## CE 22:2

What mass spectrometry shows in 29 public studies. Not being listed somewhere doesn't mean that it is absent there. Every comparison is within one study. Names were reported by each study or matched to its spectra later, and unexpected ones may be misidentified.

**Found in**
blood plasma (Homo sapiens) — 6 studies
liver (Mus musculus) — 3 studies
blood serum (Homo sapiens) — 2 studies
MIA PaCa-2 cells (Homo sapiens) — 2 studies
C2 cells (Canis lupus familiaris) — 1 study
CML10C2 cells (Canis lupus familiaris) — 1 study
CML6M cells (Canis lupus familiaris) — 1 study
CMT12 cells (Canis lupus familiaris) — 1 study
CMT27 cells (Canis lupus familiaris) — 1 study
CTAC cells (Canis lupus familiaris) — 1 study
Cindy-HSA cells (Canis lupus familiaris) — 1 study
HMPOS cells (Canis lupus familiaris) — 1 study
OSA8 cells (Canis lupus familiaris) — 1 study
SB cells (Canis lupus familiaris) — 1 study
Yamane cells (Canis lupus familiaris) — 1 study
Huh7 cells (Homo sapiens) — 1 study
Huh-7 Lok cells (Homo sapiens) — 1 study
prostate (Homo sapiens) — 1 study
BE(2) cells (Homo sapiens) — 1 study
CHLA-122 cells (Homo sapiens) — 1 study
CHLA-15 cells (Homo sapiens) — 1 study
umbilical cord blood plasma (Homo sapiens) — 1 study
MCF-7 cells (Homo sapiens) — 1 study
T-47D cells (Homo sapiens) — 1 study
feces (Homo sapiens) — 1 study
A549 cells (Homo sapiens) — 1 study
Hep3B cells (Homo sapiens) — 1 study
adrenal gland (Mus musculus) — 1 study
ear skin (Mus musculus) — 1 study
testis (Mus musculus) — 1 study
blood plasma (Mus musculus) — 1 study
bone marrow-derived macrophages (Mus musculus) — 1 study
liver tumor (Mus musculus) — 1 study
lung airways (Mus musculus) — 1 study
feces (Mus musculus) — 1 study
white adipose tissue (Myotis lucifugus) — 1 study

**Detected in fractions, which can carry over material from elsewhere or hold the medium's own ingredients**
SH-SY5Y cells, endolysosomes (Homo sapiens) — 1 study

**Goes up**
acetylated LDL preload vs untreated — bone marrow-derived macrophages from male C57BL/6J mice — 1200-fold (n=4)
TLR3 ligand (48 h) vs untreated — bone marrow-derived macrophages from male C57BL/6J mice — 31-fold (n=4)
TLR4 ligand (48 h) vs untreated — bone marrow-derived macrophages from male C57BL/6J mice — 17-fold (n=4)
TLR3 ligand (24 h) vs untreated — bone marrow-derived macrophages differentiated in culture from C57BL/6J mice — quantified only in TLR3 24 h (n=4)
TLR4 ligand (24 h) vs untreated — bone marrow-derived macrophages differentiated in culture from C57BL/6J mice — quantified only in TLR4 24 h (n=4)
TLR3 ligand (48 h) vs untreated — bone marrow-derived macrophages differentiated in culture from C57BL/6J mice — 31-fold (n=4)
TLR4 ligand (48 h) vs untreated — bone marrow-derived macrophages differentiated in culture from C57BL/6J mice — 4.7-fold (n=4)
TLR3 ligand (48 h) vs untreated — bone marrow-derived macrophages from C57BL/6J mice — 25-fold (n=4)
TLR4 ligand (48 h) vs untreated — bone marrow-derived macrophages from C57BL/6J mice — 3.2-fold (n=4)
TLR7 ligand (48 h) vs untreated — bone marrow-derived macrophages from C57BL/6J mice — 2-fold (n=4)
interferon-gamma vs untreated — bone marrow-derived macrophages from C57BL/6J mice, wild-type — 2.7-fold (n=4)
TLR3 ligand vs untreated — bone marrow-derived macrophages from C57BL/6J mice, wild-type — 12-fold (n=4)
TLR4 ligand vs untreated — bone marrow-derived macrophages from C57BL/6J mice, wild-type — 2.4-fold (n=4)
TLR4 ligand plus interferon-gamma vs untreated — bone marrow-derived macrophages from C57BL/6J mice, wild-type — 8.2-fold (n=4)
TLR4 ligand plus interferon-gamma vs untreated, in IFNAR knockout cells — bone marrow-derived macrophages from C57BL/6J mice, IFNAR knockout — 2.3-fold (n=4)
giredestrant plus palbociclib (7 days) vs DMSO — human MCF-7 breast cancer cells — 2.3-fold (n=4)
prostate cancer vs adjacent benign tissue — prostate tissue from prostate cancer patients — 3.4-fold (n=48)
palbociclib (200 nM, 7 days) vs DMSO — human T-47D breast cancer cells — 1.8-fold (n=4)
giredestrant plus palbociclib (7 days) vs DMSO — human T-47D breast cancer cells — 1.6-fold (n=4)

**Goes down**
TLR4 ligand vs untreated, in IFNAR knockout cells — bone marrow-derived macrophages from C57BL/6J mice, IFNAR knockout — quantified only in untreated (n=4)
giredestrant (1 nM, 7 days) vs DMSO — human T-47D breast cancer cells — 1.9-fold (n=4)